Protein yellow (yellow-c) in Drosophila melanogaster

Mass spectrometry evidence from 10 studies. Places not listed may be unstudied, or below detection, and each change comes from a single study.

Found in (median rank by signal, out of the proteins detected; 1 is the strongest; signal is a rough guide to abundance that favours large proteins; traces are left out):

  prepupa [no. 390 of 6900 (1 study)]
  head [no. 420 of 5300 (3 studies, 380 to 640)]
  trachea [no. 340 of 700 (1 study)]
  whole body [no. 1000 of 4900 (2 studies, 960 to 1100)]
  larva [no. 1200 of 5100 (2 studies)]
  female reproductive tract [no. 750 of 1700 (1 study)]
  testis [no. 3400 of 5700 (1 study)]

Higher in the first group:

  POLγ exonuclease-deficient mtDNA mutator vs tamas wild-type control — whole third instar Drosophila melanogaster larvae — 2.3× (n=4)

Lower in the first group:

  lgl mutant vs wild type, at 18 h — heads of adult Drosophila melanogaster — 2× (n=3)
  heterozygous atg2 mutation vs mtDNA mutator alone — whole third instar Drosophila melanogaster larvae — 1.8× (n=4)